== Inositol monophosphatase family protein (SAOUHSC_02584), Staphylococcus aureus ==

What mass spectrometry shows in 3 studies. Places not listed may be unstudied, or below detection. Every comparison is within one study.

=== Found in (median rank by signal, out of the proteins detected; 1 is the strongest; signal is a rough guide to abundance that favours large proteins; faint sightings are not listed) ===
- cultured cells [#780 of 1400 (2 studies, 570 to 990)]

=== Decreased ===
- monensin-resistant mutant 2 vs susceptible parent strain, in Staphylococcus aureus USA300 JE2 strains grown in Mueller-Hinton broth: 1.6× (n=2)
- monensin-resistant mutant 4 vs susceptible parent strain, in Staphylococcus aureus USA300 JE2 strains grown in Mueller-Hinton broth: 1.5× (n=2)